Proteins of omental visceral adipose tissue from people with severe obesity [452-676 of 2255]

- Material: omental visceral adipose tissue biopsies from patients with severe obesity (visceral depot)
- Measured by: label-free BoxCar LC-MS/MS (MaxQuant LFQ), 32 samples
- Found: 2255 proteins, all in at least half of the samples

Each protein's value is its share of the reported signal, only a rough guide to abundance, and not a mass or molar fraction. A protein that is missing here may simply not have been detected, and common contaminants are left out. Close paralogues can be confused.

CAPN2 (Calpain-2 catalytic subunit) [P17655]: 150 ppm; PYGB (Glycogen phosphorylase, brain form) [P11216]: 150 ppm; DPYSL3 (Dihydropyrimidinase-related protein 3) [Q14195]: 150 ppm; DECR1 (2,4-dienoyl-CoA reductase [(3E)-enoyl-CoA-producing], mitochondrial) [Q16698]: 150 ppm; ARPC2 (Actin-related protein 2/3 complex subunit 2) [O15144]: 150 ppm; COX4I1 (Cytochrome c oxidase subunit 4 isoform 1, mitochondrial) [P13073]: 150 ppm; UBE2N/UBE2NL (Ubiquitin-conjugating enzyme E2 N) [P61088]: 150 ppm; RALA (Ras-related protein Ral-A) [P11233]: 150 ppm; ANK1 (Ankyrin-1) [P16157]: 150 ppm; CAV2 (Caveolin-2) [P51636]: 150 ppm; RAB5C (Ras-related protein Rab-5C) [P51148]: 150 ppm; GNG2 (Guanine nucleotide-binding protein G(I)/G(S)/G(O) subunit gamma-2) [P59768]: 150 ppm; AK1 (Adenylate kinase isoenzyme 1) [P00568]: 150 ppm; DDT/DDTL (D-dopachrome decarboxylase) [P30046]: 150 ppm; CAPN1 (Calpain-1 catalytic subunit) [P07384]: 150 ppm; NCL (Nucleolin) [P19338]: 150 ppm; ARF4 (ADP-ribosylation factor 4) [P18085]: 150 ppm; PSME1 (Proteasome activator complex subunit 1) [Q06323]: 150 ppm; OXCT1 (Succinyl-CoA:3-ketoacid coenzyme A transferase 1, mitochondrial) [P55809]: 150 ppm; PFKL (ATP-dependent 6-phosphofructokinase, liver type) [P17858]: 150 ppm; CYCS (Cytochrome c) [P99999]: 150 ppm; RPN2 (Dolichyl-diphosphooligosaccharide--protein glycosyltransferase subunit 2) [P04844]: 140 ppm; SH3GLB1 (Endophilin-B1) [Q9Y371]: 140 ppm; STIP1 (Stress-induced-phosphoprotein 1) [P31948]: 140 ppm; CAPZA2 (F-actin-capping protein subunit alpha-2) [P47755]: 140 ppm.
TXN (Thioredoxin) [P10599]: 140 ppm; AIFM1 (Apoptosis-inducing factor 1, mitochondrial) [O95831]: 140 ppm; PRDX4 (Peroxiredoxin-4) [Q13162]: 140 ppm; DCTN1 (Dynactin subunit 1) [Q14203]: 140 ppm; F2 (Prothrombin) [P00734]: 140 ppm; ARF1/ARF3 (ADP-ribosylation factor 1) [P84077]: 140 ppm; RAD23B (UV excision repair protein RAD23 homolog B) [P54727]: 140 ppm; ERAP1 (Endoplasmic reticulum aminopeptidase 1) [Q9NZ08]: 140 ppm; CCT7 (T-complex protein 1 subunit eta) [Q99832]: 140 ppm; AZGP1 (Zinc-alpha-2-glycoprotein) [P25311]: 140 ppm; TMT1A (Thiol S-methyltransferase TMT1A) [Q9H8H3]: 140 ppm; EEF1G (Elongation factor 1-gamma) [P26641]: 140 ppm; CBR1 (Carbonyl reductase [NADPH] 1) [P16152]: 140 ppm; NPEPPS (Puromycin-sensitive aminopeptidase) [P55786]: 140 ppm; RPL13 (Large ribosomal subunit protein eL13) [P26373]: 140 ppm; IDH2 (Isocitrate dehydrogenase [NADP], mitochondrial) [P48735]: 140 ppm; AIFM2 (Ferroptosis suppressor protein 1) [Q9BRQ8]: 130 ppm; ANXA7 (Annexin A7) [P20073]: 130 ppm; RAN (GTP-binding nuclear protein Ran) [P62826]: 130 ppm; GNB2 (Guanine nucleotide-binding protein G(I)/G(S)/G(T) subunit beta-2) [P62879]: 130 ppm; ATP5PD (ATP synthase peripheral stalk subunit d, mitochondrial) [O75947]: 130 ppm; RPL10A (Large ribosomal subunit protein uL1) [P62906]: 130 ppm; RAB14 (Ras-related protein Rab-14) [P61106]: 130 ppm; ANXA3 (Annexin A3) [P12429]: 130 ppm; ATP2A2 (Sarcoplasmic/endoplasmic reticulum calcium ATPase 2) [P16615]: 130 ppm.
APOC1 (Apolipoprotein C-I) [P02654]: 130 ppm; NDUFS1 (NADH-ubiquinone oxidoreductase 75 kDa subunit, mitochondrial) [P28331]: 130 ppm; MACROH2A1 (Core histone macro-H2A.1) [O75367]: 130 ppm; TGM2 (Protein-glutamine gamma-glutamyltransferase 2) [P21980]: 130 ppm; DCXR (L-xylulose reductase) [Q7Z4W1]: 130 ppm; CDC42 (Cell division control protein 42 homolog) [P60953]: 130 ppm; NPM1 (Nucleophosmin) [P06748]: 130 ppm; C1QB (Complement C1q subcomponent subunit B) [P02746]: 130 ppm; RACK1 (Small ribosomal subunit protein RACK1) [P63244]: 130 ppm; CKB (Creatine kinase B-type) [P12277]: 130 ppm; SERPINB1 (Leukocyte elastase inhibitor) [P30740]: 130 ppm; S100A8 (Protein S100-A8) [P05109]: 130 ppm; RPL3 (Large ribosomal subunit protein uL3) [P39023]: 130 ppm; AHCY (Adenosylhomocysteinase) [P23526]: 130 ppm; RPL18 (Large ribosomal subunit protein eL18) [Q07020]: 130 ppm; DYNC2H1 (Cytoplasmic dynein 2 heavy chain 1) [Q8NCM8]: 130 ppm, seen in 29 of 32; ALDH6A1 (Methylmalonate-semialdehyde/malonate-semialdehyde dehydrogenase [acylating], mitochondrial) [Q02252]: 130 ppm; HP1BP3 (Heterochromatin protein 1-binding protein 3) [Q5SSJ5]: 130 ppm, seen in 31 of 32; ACTR3 (Actin-related protein 3) [P61158]: 120 ppm; ITIH5 (Inter-alpha-trypsin inhibitor heavy chain H5) [Q86UX2]: 120 ppm; PGRMC2 (Membrane-associated progesterone receptor component 2) [O15173]: 120 ppm; RPS16 (Small ribosomal subunit protein uS9) [P62249]: 120 ppm, seen in 31 of 32; CRYZ (Quinone oxidoreductase) [Q08257]: 120 ppm; ESD (S-formylglutathione hydrolase) [P10768]: 120 ppm; SND1 (Staphylococcal nuclease domain-containing protein 1) [Q7KZF4]: 120 ppm.
TPM3 (Tropomyosin alpha-3 chain) [P06753]: 120 ppm; EEF1D (Elongation factor 1-delta) [P29692]: 120 ppm; ECHDC1 (Ethylmalonyl-CoA decarboxylase) [Q9NTX5]: 120 ppm; ERLIN2 (Erlin-2) [O94905]: 120 ppm; C1QC (Complement C1q subcomponent subunit C) [P02747]: 120 ppm; AMBP (Protein AMBP) [P02760]: 120 ppm; RPL27 (Large ribosomal subunit protein eL27) [P61353]: 120 ppm; SEC22B (Vesicle-trafficking protein SEC22b) [O75396]: 120 ppm; DDOST (Dolichyl-diphosphooligosaccharide--protein glycosyltransferase 48 kDa subunit) [P39656]: 120 ppm; RPS13 (Small ribosomal subunit protein uS15) [P62277]: 120 ppm; AP2B1 (AP-2 complex subunit beta) [P63010]: 120 ppm; SERPINF1 (Pigment epithelium-derived factor) [P36955]: 120 ppm; APOC3 (Apolipoprotein C-III) [P02656]: 110 ppm; CNDP2 (Cytosolic non-specific dipeptidase) [Q96KP4]: 110 ppm; PALM (Paralemmin-1) [O75781]: 110 ppm; SEC63 (Translocation protein SEC63 homolog) [Q9UGP8]: 110 ppm, seen in 27 of 32; CALD1 (Caldesmon) [Q05682]: 110 ppm; HSD17B10 (3-hydroxyacyl-CoA dehydrogenase type-2) [Q99714]: 110 ppm; YWHAQ (14-3-3 protein theta) [P27348]: 110 ppm; PTBP1 (Polypyrimidine tract-binding protein 1) [P26599]: 110 ppm; XRCC6 (X-ray repair cross-complementing protein 6) [P12956]: 110 ppm; RPS9 (Small ribosomal subunit protein uS4) [P46781]: 110 ppm; SERPIND1 (Heparin cofactor 2) [P05546]: 110 ppm; HSD17B12 (Very-long-chain 3-oxoacyl-CoA reductase) [Q53GQ0]: 110 ppm; SURF4 (Surfeit locus protein 4) [O15260]: 110 ppm.
GPAM (Glycerol-3-phosphate acyltransferase 1, mitochondrial) [Q9HCL2]: 110 ppm; GSTO1 (Glutathione S-transferase omega-1) [P78417]: 110 ppm; S100A13 (Protein S100-A13) [Q99584]: 110 ppm, seen in 31 of 32; HLA-A (HLA class I histocompatibility antigen, A alpha chain) [P04439]: 110 ppm; CPNE3 (Copine-3) [O75131]: 110 ppm; IGHV3-7/IGHV3-21/IGHV3-48/… (Immunoglobulin heavy variable 3-7) [P01780]: 110 ppm, seen in 28 of 32; LMNB1 (Lamin-B1) [P20700]: 110 ppm; AGT (Angiotensinogen) [P01019]: 110 ppm; PSMA3 (Proteasome subunit alpha type-3) [P25788]: 110 ppm; ARHGDIA (Rho GDP-dissociation inhibitor 1) [P52565]: 110 ppm; FSCN1 (Fascin) [Q16658]: 110 ppm; IPO5 (Importin-5) [O00410]: 110 ppm; GNA13 (Guanine nucleotide-binding protein subunit alpha-13) [Q14344]: 110 ppm, seen in 31 of 32; SAA4 (Serum amyloid A-4 protein) [P35542]: 110 ppm, seen in 27 of 32; AKR1B1 (Aldo-keto reductase family 1 member B1) [P15121]: 110 ppm; ME1 (NADP-dependent malic enzyme) [P48163]: 110 ppm; NDUFA9 (NADH dehydrogenase [ubiquinone] 1 alpha subcomplex subunit 9, mitochondrial) [Q16795]: 110 ppm; RPLP2 (Large ribosomal subunit protein P2) [P05387]: 110 ppm; EEA1 (Early endosome antigen 1) [Q15075]: 100 ppm; SUCLG1 (Succinate--CoA ligase [ADP/GDP-forming] subunit alpha, mitochondrial) [P53597]: 100 ppm; KCTD12 (BTB/POZ domain-containing protein KCTD12) [Q96CX2]: 100 ppm; RAB6B (Ras-related protein Rab-6B) [Q9NRW1]: 100 ppm, seen in 25 of 32; XRCC5 (X-ray repair cross-complementing protein 5) [P13010]: 100 ppm; PDHA1 (Pyruvate dehydrogenase E1 component subunit alpha, somatic form, mitochondrial) [P08559]: 100 ppm; C4BPA (C4b-binding protein alpha chain) [P04003]: 100 ppm.
COL12A1 (Collagen alpha-1(XII) chain) [Q99715]: 100 ppm; TPM1 (Tropomyosin alpha-1 chain) [P09493]: 100 ppm; BSG (Basigin) [P35613]: 100 ppm; ISOC1 (Isochorismatase domain-containing protein 1) [Q96CN7]: 100 ppm, seen in 30 of 32; PDIA4 (Protein disulfide-isomerase A4) [P13667]: 100 ppm; WARS1 (Tryptophan--tRNA ligase, cytoplasmic) [P23381]: 100 ppm; ACADM (Medium-chain specific acyl-CoA dehydrogenase, mitochondrial) [P11310]: 100 ppm; CA4 (Carbonic anhydrase 4) [P22748]: 100 ppm; PSMA7 (Proteasome subunit alpha type-7) [O14818]: 100 ppm; CD81 (CD81 antigen) [P60033]: 100 ppm; AK3 (GTP:AMP phosphotransferase AK3, mitochondrial) [Q9UIJ7]: 100 ppm; RTN1 (Reticulon-1) [Q16799]: 100 ppm; CD59 (CD59 glycoprotein) [P13987]: 100 ppm, seen in 31 of 32; HSD17B4 (Peroxisomal multifunctional enzyme type 2) [P51659]: 100 ppm; ARPC4 (Actin-related protein 2/3 complex subunit 4) [P59998]: 100 ppm; ESYT2 (Extended synaptotagmin-2) [A0FGR8]: 100 ppm; CCT6A (T-complex protein 1 subunit zeta) [P40227]: 100 ppm; HSDL2 (Hydroxysteroid dehydrogenase-like protein 2) [Q6YN16]: 100 ppm; NME1 (Nucleoside diphosphate kinase A) [P15531]: 100 ppm; RPL14 (Large ribosomal subunit protein eL14) [P50914]: 100 ppm, seen in 31 of 32; DCTN2 (Dynactin subunit 2) [Q13561]: 99 ppm; EZR (Ezrin) [P15311]: 99 ppm; COPA (Coatomer subunit alpha) [P53621]: 98 ppm; PRKCSH (Glucosidase 2 subunit beta) [P14314]: 98 ppm; GLO1 (Lactoylglutathione lyase) [Q04760]: 98 ppm, seen in 31 of 32.
RPS14 (Small ribosomal subunit protein uS11) [P62263]: 98 ppm; RPS7 (Small ribosomal subunit protein eS7) [P62081]: 97 ppm; ABHD5 (1-acylglycerol-3-phosphate O-acyltransferase ABHD5) [Q8WTS1]: 97 ppm; VAPA (Vesicle-associated membrane protein-associated protein A) [Q9P0L0]: 97 ppm; AP2A1 (AP-2 complex subunit alpha-1) [O95782]: 97 ppm; DAZAP1 (DAZ-associated protein 1) [Q96EP5]: 97 ppm, seen in 29 of 32; PSMA1 (Proteasome subunit alpha type-1) [P25786]: 97 ppm; HIBCH (3-hydroxyisobutyryl-CoA hydrolase, mitochondrial) [Q6NVY1]: 96 ppm; MYH14 (Myosin-14) [Q7Z406]: 96 ppm; LGALS3BP (Galectin-3-binding protein) [Q08380]: 96 ppm; PSMD12 (26S proteasome non-ATPase regulatory subunit 12) [O00232]: 95 ppm; ARCN1 (Coatomer subunit delta) [P48444]: 94 ppm; AKR7A2 (Aflatoxin B1 aldehyde reductase member 2) [O43488]: 94 ppm; AKR1C3 (Aldo-keto reductase family 1 member C3) [P42330]: 93 ppm; PSMA5 (Proteasome subunit alpha type-5) [P28066]: 93 ppm; RPS8 (Small ribosomal subunit protein eS8) [P62241]: 93 ppm; RAB10 (Ras-related protein Rab-10) [P61026]: 93 ppm; RPS2 (Small ribosomal subunit protein uS5) [P15880]: 92 ppm; SFPQ (Splicing factor, proline- and glutamine-rich) [P23246]: 92 ppm; HNRNPM (Heterogeneous nuclear ribonucleoprotein M) [P52272]: 92 ppm; CD151 (CD151 antigen) [P48509]: 92 ppm, seen in 29 of 32; DLAT (Dihydrolipoyllysine-residue acetyltransferase component of pyruvate dehydrogenase complex, mitochondrial) [P10515]: 92 ppm; RPL10 (Large ribosomal subunit protein uL16) [P27635]: 92 ppm; RPL5 (Large ribosomal subunit protein uL18) [P46777]: 92 ppm; CKAP4 (Cytoskeleton-associated protein 4) [Q07065]: 92 ppm.
PEA15 (Astrocytic phosphoprotein PEA-15) [Q15121]: 91 ppm; COPG1 (Coatomer subunit gamma-1) [Q9Y678]: 91 ppm; RPS25 (Small ribosomal subunit protein eS25) [P62851]: 91 ppm, seen in 29 of 32; GSTK1 (Glutathione S-transferase kappa 1) [Q9Y2Q3]: 90 ppm; ATIC (Bifunctional purine biosynthesis protein ATIC) [P31939]: 89 ppm; MTARC1 (Mitochondrial amidoxime-reducing component 1) [Q5VT66]: 89 ppm; VPS29 (Vacuolar protein sorting-associated protein 29) [Q9UBQ0]: 89 ppm, seen in 31 of 32; LTA4H (Leukotriene A-4 hydrolase) [P09960]: 89 ppm; GNAQ (Guanine nucleotide-binding protein G(q) subunit alpha) [P50148]: 88 ppm; GRHPR (Glyoxylate reductase/hydroxypyruvate reductase) [Q9UBQ7]: 88 ppm; FLNC (Filamin-C) [Q14315]: 88 ppm; ILF3 (Interleukin enhancer-binding factor 3) [Q12906]: 87 ppm; TPD52L2 (Tumor protein D54) [O43399]: 87 ppm; HSPA12B (Heat shock 70 kDa protein 12B) [Q96MM6]: 87 ppm; GATD3 (Glutamine amidotransferase-like class 1 domain-containing protein 3, mitochondrial) [P0DPI2]: 87 ppm; SUCLA2 (Succinate--CoA ligase [ADP-forming] subunit beta, mitochondrial) [Q9P2R7]: 87 ppm; ALDH7A1 (Alpha-aminoadipic semialdehyde dehydrogenase) [P49419]: 87 ppm; YWHAH (14-3-3 protein eta) [Q04917]: 86 ppm; SYNPO (Synaptopodin) [Q8N3V7]: 86 ppm, seen in 27 of 32; UQCRFS1/UQCRFS1P1 (Cytochrome b-c1 complex subunit Rieske, mitochondrial) [P47985]: 86 ppm; ATP1A1 (Sodium/potassium-transporting ATPase subunit alpha-1) [P05023]: 86 ppm; MAPK3 (Mitogen-activated protein kinase 3) [P27361]: 85 ppm; RAB1A (Ras-related protein Rab-1A) [P62820]: 85 ppm; HK1 (Hexokinase-1) [P19367]: 85 ppm; GNG12 (Guanine nucleotide-binding protein G(I)/G(S)/G(O) subunit gamma-12) [Q9UBI6]: 85 ppm.
RPL9 (Large ribosomal subunit protein uL6) [P32969]: 84 ppm; TMED10 (Transmembrane emp24 domain-containing protein 10) [P49755]: 84 ppm, seen in 30 of 32; VPS26A (Vacuolar protein sorting-associated protein 26A) [O75436]: 84 ppm; NDUFA4 (Cytochrome c oxidase subunit NDUFA4) [O00483]: 84 ppm, seen in 30 of 32; CYC1 (Cytochrome c1, heme protein, mitochondrial) [P08574]: 84 ppm; ACTA2/ACTG2 (Actin, aortic smooth muscle) [P62736]: 83 ppm, seen in 24 of 32; BLVRA (Biliverdin reductase A) [P53004]: 83 ppm, seen in 31 of 32; RPL8 (Large ribosomal subunit protein uL2) [P62917]: 83 ppm; RRBP1 (Ribosome-binding protein 1) [Q9P2E9]: 83 ppm; PCMT1 (Protein-L-isoaspartate(D-aspartate) O-methyltransferase) [P22061]: 83 ppm; S100B (Protein S100-B) [P04271]: 83 ppm, seen in 31 of 32; SYNCRIP (Heterogeneous nuclear ribonucleoprotein Q) [O60506]: 82 ppm; CSE1L (Exportin-2) [P55060]: 82 ppm, seen in 31 of 32; HLA-C (HLA class I histocompatibility antigen, C alpha chain) [P10321]: 82 ppm, seen in 31 of 32; CAPG (Macrophage-capping protein) [P40121]: 82 ppm; EIF3A (Eukaryotic translation initiation factor 3 subunit A) [Q14152]: 82 ppm; RPL27A (Large ribosomal subunit protein uL15) [P46776]: 82 ppm, seen in 30 of 32; DOCK11 (Dedicator of cytokinesis protein 11) [Q5JSL3]: 81 ppm; SNTB2 (Beta-2-syntrophin) [Q13425]: 81 ppm, seen in 31 of 32; COX5A (Cytochrome c oxidase subunit 5A, mitochondrial) [P20674]: 81 ppm; ATP5MG (ATP synthase F(0) complex subunit g, mitochondrial) [O75964]: 81 ppm, seen in 30 of 32; COX5B (Cytochrome c oxidase subunit 5B, mitochondrial) [P10606]: 81 ppm, seen in 31 of 32; LNPEP (Leucyl-cystinyl aminopeptidase) [Q9UIQ6]: 81 ppm; AGPAT2 (1-acyl-sn-glycerol-3-phosphate acyltransferase beta) [O15120]: 81 ppm, seen in 31 of 32; RPL12 (Large ribosomal subunit protein uL11) [P30050]: 81 ppm.